Title: Human cytomegalovirus UL95 Protein UL95

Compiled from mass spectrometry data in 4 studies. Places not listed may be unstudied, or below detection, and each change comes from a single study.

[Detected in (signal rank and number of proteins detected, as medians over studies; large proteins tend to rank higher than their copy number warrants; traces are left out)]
HFFF-TERT fibroblasts (Homo sapiens with Human betaherpesvirus 5) | rank 2200 of 7800 (1 study)
HFFF2 cells (Homo sapiens with Human betaherpesvirus 5) | rank 2500 of 6800 (1 study)
fibroblasts (Homo sapiens with human cytomegalovirus) | rank 3100 of 6600 (1 study)

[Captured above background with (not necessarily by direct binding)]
RNA1.2 sense probe vs antisense probe, in lncRNA RAP-MS pull-downs from human foreskin fibroblasts lytically infected with HCMV Toledo: quantified only in RNA1.2 sense (n=2)
RNA4.9 sense probe vs antisense probe, in lncRNA RAP-MS pull-downs from human foreskin fibroblasts lytically infected with HCMV Toledo: quantified only in RNA4.9 sense (n=2)